Title: Lipidome of untreated cultured primary human hepatocytes

Primary human hepatocytes from deceased donors were cultured in standard medium and extracted for untargeted reversed-phase LC-MS lipidomics. They serve as the untreated reference in a study of fatty acid-induced steatosis in culture. Lipids are annotated by class and total acyl carbons and double bonds, not by individual chains.

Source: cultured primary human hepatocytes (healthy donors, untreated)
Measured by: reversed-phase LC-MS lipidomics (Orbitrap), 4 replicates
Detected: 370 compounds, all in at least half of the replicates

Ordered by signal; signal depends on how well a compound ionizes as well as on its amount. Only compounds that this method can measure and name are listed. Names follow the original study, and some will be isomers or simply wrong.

Rank,Name,Detected in
1,PC 36:4,4/4
2,TG 52:3,4/4
3,TG 52:2,4/4
4,PC 34:1,4/4
5,PC 34:2,4/4
6,PC 38:4,4/4
7,TG 50:2,4/4
8,TG 52:4,4/4
9,PC 32:1,4/4
10,PC 36:2,4/4
11,TG 50:1,4/4
12,TG 54:3,4/4
13,PE 38:4,4/4
14,TG 54:4,4/4
15,TG 50:3,4/4
16,PC 36:3,4/4
17,TG 54:5,4/4
18,TG 54:2,4/4
19,TG 54:6,4/4
20,TG 48:2,4/4
21,TG 48:1,4/4
22,PC 36:1,4/4
23,PC 34:3,4/4
24,PC 32:0,4/4
25,PC 38:3,4/4
26,PE 36:4,4/4
27,PC 40:6,4/4
28,TG 52:5,4/4
29,TG 56:6,4/4
30,PC 36:5,4/4
31,TG 56:8,4/4
32,TG 56:7,4/4
33,PI 38:4,4/4
34,PC 30:0,4/4
35,TG 46:1,4/4
36,TG 56:5,4/4
37,PE 38:6,4/4
38,TG 50:4,4/4
39,PE 40:6,4/4
40,PC 38:5,4/4
41,TG 48:3,4/4
42,TG 54:7,4/4
43,PC 32:2,4/4
44,PC 38:6,4/4
45,PE 36:2,4/4
46,PE 38:5,4/4
47,TG 56:4,4/4
48,TG 46:2,4/4
49,MG 18:0,4/4
50,TG 58:8,4/4
51,PC 40:5,4/4
52,TG 56:3,4/4
53,DG 34:1,4/4
54,TG 58:9,4/4
55,PS 38:4,4/4
56,TG 58:7,4/4
57,PE 34:2,4/4
58,LPC 18:0,4/4
59,TG 58:10,4/4
60,LPC 16:0,4/4
61,PC 34:4,4/4
62,PI 36:2,4/4
63,TG 46:0,4/4
64,PS 40:6,4/4
65,TG 52:6,4/4
66,PC 30:1,4/4
67,TG 58:6,4/4
68,PE 34:1,4/4
69,PC 38:7,4/4
70,PC 40:7,4/4
71,PE 36:3,4/4
72,PE 40:4,4/4
73,TG 56:2,4/4
74,FA 18:0,4/4
75,TG 50:5,4/4
76,PE 36:1,4/4
77,DG 34:2,4/4
78,TG 56:9,4/4
79,DG 32:0,4/4
80,TG 44:1,4/4
81,TG 58:5,4/4
82,PE 40:5,4/4
83,TG 48:4,4/4
84,PI 36:4,4/4
85,FA 16:0,4/4
86,PI 34:1,4/4
87,TG 44:0,4/4
88,PC 40:4,4/4
89,PI 36:1,4/4
90,DG 32:1,4/4
91,DG 36:2,4/4
92,TG 60:10,4/4
93,PE 40:7,4/4
94,PC 36:6,4/4
95,PS 38:3,4/4
96,DG 38:4,4/4
97,PS 36:2,4/4
98,TG 60:11,4/4
99,TG 60:12,4/4
100,TG 46:3,4/4
101,TG 44:2,4/4
102,PC 38:2,4/4
103,TG 54:8,4/4
104,TG 58:4,4/4
105,DG 36:4,4/4
106,PC 32:3,4/4
107,DG 36:3,4/4
108,TG 60:9,4/4
109,TG 58:3,4/4
110,TG 42:1,4/4
111,PE 36:5,4/4
112,PI 34:2,4/4
113,LPE 18:0,4/4
114,TG 60:8,4/4
115,PS 40:5,4/4
116,TG 58:2,4/4
117,PI 38:5,4/4
118,PI 40:6,4/4
119,PE 40:3,4/4
120,PE 32:1,4/4
121,TG 52:7,4/4
122,PC 28:0,4/4
123,TG 42:2,4/4
124,PE 38:7,4/4
125,TG 58:11,4/4
126,DG 38:6,4/4
127,PC 38:8,4/4
128,PC 40:8,4/4
129,PE 42:6,4/4
130,TG 60:7,4/4
131,TG 50:6,4/4
132,DG 36:1,4/4
133,LPC 18:1,4/4
134,PI 36:3,4/4
135,DG 34:0,4/4
136,TG 60:6,4/4
137,PG 34:1,4/4
138,PI 40:5,4/4
139,TG 60:3,4/4
140,TG 42:0,4/4
141,PC 34:5,4/4
142,PI 32:1,4/4
143,PE 34:3,4/4
144,PS 36:4,4/4
145,DG 30:0,4/4
146,TG 60:2,4/4
147,TG 60:4,4/4
148,PE 42:5,4/4
149,TG 48:5,4/4
150,PC O-38:6,4/4
151,PC O-34:1,4/4
152,TG 60:5,4/4
153,TG 46:4,4/4
154,TG 44:3,4/4
155,PS 38:6,4/4
156,MG 16:0,4/4
157,FA 20:4,4/4
158,TG 62:12,4/4
159,FA 18:1,4/4
160,DG 34:3,4/4
161,PS 36:3,4/4
162,DG 40:6,4/4
163,PC O-36:4,4/4
164,DG 38:5,4/4
165,PE 42:4,4/4
166,TG 58:1,4/4
167,PE 40:2,4/4
168,PC O-36:5,4/4
169,PE O-38:5,4/4
170,PG 36:2,4/4
171,TG 56:10,4/4
172,DG 36:0,4/4
173,PC 42:8,4/4
174,PE O-36:5,4/4
175,PE 36:0,4/4
176,PS 38:5,4/4
177,PI 38:6,4/4
178,PE 34:0,4/4
179,PE O-42:10,4/4
180,PG 40:7,4/4
181,DG 32:2,4/4
182,PC 42:10,4/4
183,PC O-38:5,4/4
184,PC O-32:0,4/4
185,PC O-34:2,4/4
186,PI 32:0,4/4
187,PE O-38:6,4/4
188,PE O-38:7,4/4
189,PC 38:1,4/4
190,PE O-40:7,4/4
191,PI 40:4,4/4
192,TG 62:10,4/4
193,PS 40:4,4/4
194,FA 22:6,4/4
195,TG 44:4,4/4
196,TG 62:3,4/4
197,PC 40:3,4/4
198,TG 62:4,4/4
199,TG 62:13,4/4
200,PC O-38:4,4/4
201,PE O-44:11,4/4
202,PS 34:2,4/4
203,LPC 20:4,4/4
204,PC 32:4,4/4
205,DG 38:3,4/4
206,DG 30:1,4/4
207,PS 34:1,4/4
208,LPE 16:0,4/4
209,PC 42:6,4/4
210,PC O-32:1,4/4
211,TG 62:5,4/4
212,MG 20:0,4/4
213,PE 40:1,4/4
214,PE 32:0,4/4
215,LPC 18:2,4/4
216,TG 62:6,4/4
217,FA 22:0,4/4
218,PG 40:8,4/4
219,PC 30:2,4/4
220,PS 36:1,4/4
221,PG 36:3,4/4
222,TG 54:9,4/4
223,TG 62:2,4/4
224,TG 62:8,4/4
225,TG 52:8,4/4
226,TG 62:7,4/4
227,PC O-44:3,4/4
228,FA 20:0,4/4
229,PI 34:0,4/4
230,PC O-40:7,4/4
231,PC 42:5,4/4
232,PS 36:0,4/4
233,PG 36:4,4/4
234,FA 18:2,4/4
235,FA 24:0,4/4
236,LPC 16:1,4/4
237,TG 60:13,4/4
238,PC O-40:6,4/4
239,DG 36:5,4/4
240,DG 40:5,4/4
241,PE O-40:6,4/4
242,PG 36:1,3/4
243,TG 50:7,4/4
244,FA 26:0,4/4
245,PE 34:4,4/4
246,DG 40:7,4/4
247,PS 40:3,4/4
248,FA 22:5,4/4
249,PS 38:0,4/4
250,PC O-34:3,4/4
251,PG 38:5,4/4
252,PC O-36:3,4/4
253,PE 42:3,4/4
254,DG 28:0,4/4
255,PG 40:6,4/4
256,PG 42:10,4/4
257,PS 40:7,4/4
258,PE 36:6,4/4
259,PC O-40:4,4/4
260,MG 22:0,4/4
261,FA 20:3,4/4
262,PI O-34:0,4/4
263,PC 30:3,4/4
264,PC O-36:2,4/4
265,PI O-36:1,4/4
266,LPE 20:4,4/4
267,PE O-40:5,4/4
268,LPC 20:3,4/4
269,LPC 20:0,4/4
270,PE 32:2,4/4
271,DG 40:4,4/4
272,PG 34:2,4/4
273,PE 38:2,4/4
274,PG 38:6,4/4
275,PS 38:1,4/4
276,PI O-34:1,4/4
277,PG 44:11,4/4
278,TG 42:3,4/4
279,PS 38:2,4/4
280,PC O-34:0,4/4
281,PS 32:1,4/4
282,MG 26:4,4/4
283,DG 52:2,4/4
284,PE O-40:8,2/4
285,PI 34:3,4/4
286,PA 34:1,4/4
287,DG 30:2,4/4
288,LPE 18:1,4/4
289,PC O-42:6,4/4
290,PG 38:4,4/4
291,PI 36:5,4/4
292,PS 34:3,4/4
293,PI 40:7,4/4
294,PC 42:4,4/4
295,DG 38:2,4/4
296,PG 38:7,4/4
297,DG 40:0,4/4
298,MG 24:0,4/4
299,PC O-28:0,4/4
300,PC O-42:5,4/4
301,PG 42:9,4/4
302,LPC 20:1,4/4
303,PC O-36:1,4/4
304,PS 40:2,4/4
305,PI O-32:0,4/4
306,LPC 24:0,4/4
307,PA 32:1,4/4
308,PC O-32:4,3/4
309,FA 22:4,4/4
310,PC 40:1,4/4
311,LPC O-16:0,4/4
312,PS O-36:4,4/4
313,DG 52:1,4/4
314,MG 26:2,4/4
315,DG 42:0,3/4
316,PG 34:3,4/4
317,PS 36:5,4/4
318,PA 34:2,4/4
319,PA 36:2,4/4
320,PS 42:5,4/4
321,PG 42:8,4/4
322,PA 36:4,4/4
323,DG 42:1,4/4
324,PC O-44:6,4/4
325,PE 30:1,4/4
326,DG 44:1,4/4
327,PG 36:5,4/4
328,PS 42:4,4/4
329,LPC O-18:0,4/4
330,PI 32:2,4/4
331,PG 32:1,4/4
332,TG 50:8,4/4
333,DG 38:0,4/4
334,DG 50:1,4/4
335,PC O-40:3,4/4
336,PI 30:0,4/4
337,PE 38:1,4/4
338,PI 30:1,4/4
339,PG 32:0,4/4
340,FA 20:2,4/4
341,PC O-44:7,4/4
342,PA 38:6,4/4
343,PG O-36:6,4/4
344,FA 16:1,4/4
345,PE O-34:2,2/4
346,DG 44:2,4/4
347,DG 42:2,4/4
348,PC 44:2,4/4
349,FA 24:1,4/4
350,PA 32:2,4/4
351,PE O-36:3,4/4
352,FA 20:1,4/4
353,PA 36:3,4/4
354,PA 34:3,4/4
355,DG 40:2,4/4
356,FA 18:3,4/4
357,PE O-34:3,3/4
358,DG 40:3,3/4
359,PG O-36:5,4/4
360,PG O-38:8,4/4
361,LPE 18:2,4/4
362,FA 22:3,4/4
363,PE O-42:6,3/4
364,FA 24:6,4/4
365,PG 32:2,4/4
366,PE O-36:6,2/4
367,PC O-34:5,2/4
368,PC O-38:1,2/4
369,PG O-34:4,2/4
370,LPE O-18:1,2/4

Phosphatidylcholines such as PC 36:4, PC 34:1 and PC 34:2 rank highest, alongside triacylglycerols such as TG 52:2 and TG 52:3, which suits hepatocytes that store neutral lipid. Signal strength differs between lipid classes because they ionize differently, so rank reflects signal rather than amount across classes.